# Cytochrome c peroxidase Ccp (ccp), Escherichia coli

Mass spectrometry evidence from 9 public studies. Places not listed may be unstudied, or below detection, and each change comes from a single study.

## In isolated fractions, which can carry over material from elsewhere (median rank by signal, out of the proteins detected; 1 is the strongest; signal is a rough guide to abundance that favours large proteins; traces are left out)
cultured cells, Tris/Triton X-100-soluble fraction [no. 240 of 820 (1 study)]
cultured cells, membrane vesicles, gradient fraction 8 [no. 430 of 2000 (1 study)]
cultured cells, membrane vesicles [no. 400 of 1500 (1 study)]
cultured cells, membrane vesicles, gradient fraction 7 [no. 480 of 2000 (1 study)]
cultured cells, membrane vesicles, gradient fraction 5 [no. 480 of 2000 (1 study)]
cultured cells, membrane vesicles, gradient fraction 4 [no. 490 of 2000 (1 study)]
cultured cells, membrane vesicles, gradient fraction 6 [no. 500 of 2000 (1 study)]
cultured cells, membrane vesicles, gradient fraction 3 [no. 470 of 1600 (1 study)]
cultured cells, membrane vesicles, gradient fraction 11 [no. 520 of 1900 (1 study)]
cultured cells, membranes [no. 550 of 2000 (1 study)]

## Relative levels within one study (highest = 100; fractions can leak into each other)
fractions of cultured cells: Tris/Triton X-100-soluble fraction 100

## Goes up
tsp deletion vs wild type — Escherichia coli K-12 MG1655 cells in late stationary phase LB culture — 1.7x (n=3)

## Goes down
dnaKJ and lon deletion vs wild type — Escherichia coli MG1655 cells grown in LB — 2.6x (n=2)
aerobic vs anaerobic growth, wild type — uropathogenic Escherichia coli CFT073 cells grown in MOPS glucose minimal medium — 7.4x (n=3)
90 min outgrowth vs stationary phase (0 min) — Escherichia coli K-12 cells growing in LB — quantified only in 0 min (n=2)
nitroxoline-resistant mutant M1 vs wild type — Escherichia coli ATCC 25922 grown to early stationary phase in Mueller-Hinton broth — 3.4x (n=4)
nitroxoline-resistant mutant M7 vs wild type — Escherichia coli ATCC 25922 grown to early stationary phase in Mueller-Hinton broth — 2.8x (n=4)
corramycin (0.125x MIC) vs DMSO — Escherichia coli ATCC 25922 cells grown in LB to early stationary phase — 2.7x (n=4)

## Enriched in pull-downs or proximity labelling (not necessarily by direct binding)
XP probe pull-down vs DMSO without probe — avidin pull-downs from Escherichia coli K12 cells — 4.4x (n=4)

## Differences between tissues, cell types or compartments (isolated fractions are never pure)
Tris/Triton X-100-soluble fraction vs Tris-soluble fraction — Escherichia coli K-12 MG1655 cells grown in LB to early stationary phase — quantified only in Triton-soluble (n=3)